PP_2685, Peptidase, Pseudomonas putida [Q88JG4]

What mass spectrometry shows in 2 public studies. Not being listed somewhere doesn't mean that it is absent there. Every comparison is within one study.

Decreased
• Pseudomonas putida KT2440 wild-type cells carrying plasmid pTE518; 1 g/L isoprenol vs glucose: 1.9x (n=2)
• Pseudomonas putida KT2440 wild-type cells carrying plasmid pTE518; 2 g/L isoprenol vs glucose: 2.1x (n=2)
• Pseudomonas putida KT2440 cells; 0.5 uM PQQ vs DMSO, start-phase culture: 1.7x (n=4)
• Pseudomonas putida KT2440 cells; 50 uM PQQ vs DMSO, start-phase culture: 3.9x (n=4)